**Chaetomium thermophilum CTHT_0026380 (Phosphatase PP2A regulatory subunit A/Splicing factor 3B subunit 1-like HEAT repeat domain-containing protein)**

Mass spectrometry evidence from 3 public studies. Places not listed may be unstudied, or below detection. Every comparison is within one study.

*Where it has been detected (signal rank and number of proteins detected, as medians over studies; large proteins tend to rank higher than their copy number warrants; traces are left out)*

mycelium; rank 330 of 3700 (1 study)
cultured cells; rank 820 of 5000 (1 study)

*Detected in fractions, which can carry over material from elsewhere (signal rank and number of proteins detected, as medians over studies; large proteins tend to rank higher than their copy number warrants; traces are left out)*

cultured cells, high-molecular-weight SEC fractions; rank 290 of 3000 (1 study)